**LOC100802854, Proteasome subunit alpha type, Glycine max**

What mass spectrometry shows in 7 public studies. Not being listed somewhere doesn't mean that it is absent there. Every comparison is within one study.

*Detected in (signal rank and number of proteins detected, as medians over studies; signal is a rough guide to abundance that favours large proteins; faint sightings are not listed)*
root | no. 500 of 5500 (1 study)
seed | no. 440 of 3500 (1 study)
alternative protein food | no. 530 of 4300 (1 study)
radicle | no. 520 of 3100 (1 study)
tofu | no. 360 of 1300 (1 study)
miso (microbial community with Glycine max) | no. 400 of 1200 (1 study)
leaf | no. 820 of 4500 (2 studies, 570 to 1100)